## Cupriavidus metallidurans Putative ABC-type transporter glycine betaine/L-proline transporter, ATPase subunit, ATPase component: QAT family (Rmet_0802)

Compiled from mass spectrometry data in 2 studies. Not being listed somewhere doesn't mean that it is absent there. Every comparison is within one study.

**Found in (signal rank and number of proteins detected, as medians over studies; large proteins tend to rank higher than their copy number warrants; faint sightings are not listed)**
* cultured cells [rank 710 of 1900 (2 studies, 630 to 790)]

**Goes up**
* copper (24 h) vs untreated, in Cupriavidus metallidurans CH34 cells in mineral water: 7.6× (n=3)
* copper (5 days) vs untreated, in Cupriavidus metallidurans CH34 cells in mineral water: 2.9× (n=3)
* copper ions (2 days) vs untreated, in Cupriavidus metallidurans CH34 cells in mineral water: 14× (n=3)
* copper ions (3 days) vs untreated, in Cupriavidus metallidurans CH34 cells in mineral water: 30× (n=3)
* copper ions (4 days) vs untreated, in Cupriavidus metallidurans CH34 cells in mineral water: 56× (n=3)